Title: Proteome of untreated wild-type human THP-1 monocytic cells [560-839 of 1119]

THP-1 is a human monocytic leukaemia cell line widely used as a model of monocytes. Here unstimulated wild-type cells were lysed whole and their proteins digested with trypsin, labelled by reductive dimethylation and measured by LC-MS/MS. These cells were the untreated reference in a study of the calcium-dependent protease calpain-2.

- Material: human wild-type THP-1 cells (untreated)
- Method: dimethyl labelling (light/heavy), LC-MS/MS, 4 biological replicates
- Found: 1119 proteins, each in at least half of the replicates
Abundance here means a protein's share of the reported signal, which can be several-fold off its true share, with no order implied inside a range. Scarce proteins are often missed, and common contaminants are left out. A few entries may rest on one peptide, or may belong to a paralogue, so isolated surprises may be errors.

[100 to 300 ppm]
symbol,accession
ACADVL,P49748
ADRM1,Q16186
ANKRD36/ANKRD36C/ANKRD36B,A6QL64
ANP32B,Q92688
AP3D1,O14617
ARHGAP45,Q92619
ATXN2L,Q8WWM7
BUB3,O43684
CAND1,Q86VP6
CAPN2,P17655
CAPNS1,P04632
CDV3,Q9UKY7
CHCHD3,Q9NX63
CHD4/CHD5/CHD3,Q14839
CLTB,P09497
COPB1,P53618
CORO1B,Q9BR76
CPNE1,Q99829
CPT2,P23786
CROCC,Q5TZA2
DDB1,Q16531
DIAPH1,O60610
DLST,P36957
DNAJA1,P31689
DNAJC8,O75937
ECH1,M0QXS7
EFHD2,Q96C19
EFTUD2,Q15029
EIF3G,O75821
EIF5B,O60841
EIF6,P56537
FBL,P22087
FDPS,P14324
FKBP1A,P62942
FKBP3,Q00688
G6PD,P11413
GDI1,P31150
GLS,O94925
GMFG/GMFB,O60234
GSPT1/GSPT2,P15170
HDLBP,Q00341
HEBP2,Q9Y5Z4
HM13,Q8TCT9
HMGB3,O15347
HMGN2,P05204
INPP5D,Q92835
IQGAP2,Q13576
JPT1,Q9UK76
LAMP2,P13473
LUC7L2/FMC1/LUC7L,Q9Y383
MAN2B1,O00754
MCM5,P33992
MLEC,Q14165
NAA10/NAA11,P41227
NARS1,O43776
NOMO2/NOMO1/NOMO3,Q5JPE7
NOP56,O00567
PABPC1,P11940
PFKL/PFKM,P17858
PITPNB,P48739
PNN,Q9H307
POTEE/POTEI/POTEJ,Q6S8J3
PPA2,Q9H2U2
PPP2R2A/PPP2R2D/PPP2R2C/…,P63151
PRMT1/PRMT8,Q99873
PRRC2C,Q9Y520
PSAP,P07602
PSMB4,P28070
PSMD3,O43242
PSME2,Q9UL46
PSPC1,Q8WXF1
RAB29,O14966
RARS1,P54136
RBM25,P49756
RBM39,Q14498
RPL10,P27635
RPL12,P30050
RPL23A,P62750
RPS17,P08708
RPS24,P62847
RTCB,Q9Y3I0
RTN4,Q9NQC3
RUFY1,Q96T51
SAP18,O00422
SARS1,P49591
SCP2,P22307
SERPINH1,P50454
SNRNP200,O75643
SNX2/SNX1,O60749
SON,P18583
SQOR,Q9Y6N5
SQSTM1,Q13501
SRP68,Q9UHB9
SRSF3,P84103
SRSF9,Q13242
STK10,O94804
STT3A,P46977
SUN2,Q9UH99
TARS1,P26639
TMED10,P49755
TMED2,Q15363
TOP2B,Q02880
TPR,P12270
TRIR,Q9BQ61
U2SURP,O15042
UGP2,Q16851
VAT1,Q99536
YTHDF3/YTHDF2/YTHDF1,Q7Z739

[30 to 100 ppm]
gene,accession
ABCE1,P61221
ABCF1,Q8NE71
ADSS2,P30520
AHCY,P23526
AIF1,P55008
AIFM1,O95831
AIMP1,Q12904
ANXA7,P20073
APBB1IP/RAPH1,Q7Z5R6
APOBR,Q0VD83
ARHGAP1,Q07960
ARPC4,P59998
ATP5PD,O75947
BCAT1,P54687
CAPN1,P07384
CCAR1,Q8IX12
CD44,P16070
CD82,P27701
CDC5L,Q99459
CDKN2AIP,Q9NXV6
CEP170,Q5SW79
CHMP4B,Q9H444
CIRBP,Q14011
CLINT1,Q14677
COL9A2,Q14055
COPG1/COPG2,Q9Y678
CSE1L,P55060
CTSG,P08311
DARS1,P14868
DCPS,Q96C86
DCTN2,Q13561
DDT,P30046
DDX1,Q92499
DDX18,Q9NVP1
DDX42,Q86XP3
DDX46,Q7L014
DECR1,Q16698
DEK,P35659
DNAJA2,O60884
DNM2/DNM3,P50570
DOK2,O60496
DPP3,Q9NY33
EIF2S1,P05198
EIF3I,Q13347
EIF3L,Q9Y262
EIF4A3,P38919
ELAVL1,Q15717
ERMP1,Q7Z2K6
ESD,P10768
ESYT2,A0FGR8
FAM107B,Q9H098
FLNB,O75369
GFUS,Q13630
GGCT,O75223
GPX4,P36969
GSDMD,P57764
GSR,P00390
GSTO1,P78417
HAT1,O14929
HCFC1,P51610
HDGFL2,Q7Z4V5
HEXB,P07686
HNRNPUL1,Q9BUJ2
IARS2,Q9NSE4
IFI16,Q16666
IGLL5,B9A064
ISG15,P05161
KATNAL2,Q8IYT4
KHDRBS1/KHDRBS3/KHDRBS2,Q07666
LGALS9/LGALS9B,O00182
LIMA1,Q9UHB6
LMAN1,P49257
LPCAT2,Q7L5N7
LTA4H,P09960
LYAR,Q9NX58
M6PR,P20645
MAP2K2,P36507
MAPRE1,Q15691
MEF2D,Q14814
MNDA,P41218
MT-CO2,P00403
MVP,Q14764
NCBP1,Q09161
NEDD8,Q15843
NMT1,P30419
NNT,Q13423
NPEPPS/NPEPPSL1,P55786
NRDC,O43847
NSUN2,Q08J23
NUDT5,Q9UKK9
NUMA1,Q14980
NUP50,Q9UKX7
NUP62,P37198
OGDH/OGDHL,Q02218
P3H1,Q32P28
PACSIN2,Q9UNF0
PCNP,Q8WW12
PDAP1,Q13442
PDHA1,P08559
PDLIM7,Q9NR12
PES1,O00541
PLAA,Q9Y263
PPIH,O43447
PPP2CA/PPP2CB,P67775
PRPF31,Q8WWY3
PSMB6,P28072
PSMC1,P62191
PSMC3,P17980
PSMC5,P62195
PUF60,Q9UHX1
PYCARD,Q9ULZ3
QARS1,P47897
RAB6A/RAB6B/RAB39A,P20340
RAD23A,P54725
RANBP2/RGPD3/RGPD5/…,P49792
RANGAP1,P46060
RCC1,P18754
RELA,Q04206
RHOG,P84095
RPA1,P27694
RPL15,P61313
RPL30,P62888
RPL31,P62899
RPL7A,P62424
RTN1,Q16799
SART3,Q15020
SCAF11,Q99590
SEC31A,O94979
SEC61B,P60468
SEC62,Q99442
SF3A2,Q15428
SF3A3,Q12874
SGTA,O43765
SH3BP1,Q9Y3L3
SH3GLB1/SH3GLB2,Q9Y371
SLC16A1,P53985
SLC25A5/SLC25A31,P05141
SLC29A1,Q99808
SLC2A1/SLC2A14/SLC2A3,P11166
SLC2A5,P22732
SLC7A5,Q01650
SMARCA5,O60264
SNRPD3,P62318
SNRPF,P62306
SNX3/SNX12,O60493
SPTBN1,Q01082
SRP14,P37108
SRP72,O76094
SRSF10,O75494
SSR1,P43307
SUGT1,Q9Y2Z0
TMED9,Q9BVK6
TMEM43,Q9BTV4
TMX1,Q9H3N1
TNPO1,Q92973
TNS3,Q68CZ2
TOMM40,O96008
TPP2,P29144
TUBA1C/TUBA8,Q9BQE3
TUBB4A/TUBB8,P04350
U2AF1/XYLT1,Q01081
U2AF2,P26368
UBAP2,Q5T6F2
UBE2M,P61081
UQCRB,P14927
UQCRC1,P31930
UQCRC2,P22695
USP5,P45974
UTRN/FAT1,P46939
XPNPEP1,Q9NQW7
XRN2,Q9H0D6
ZC3HAV1,Q7Z2W4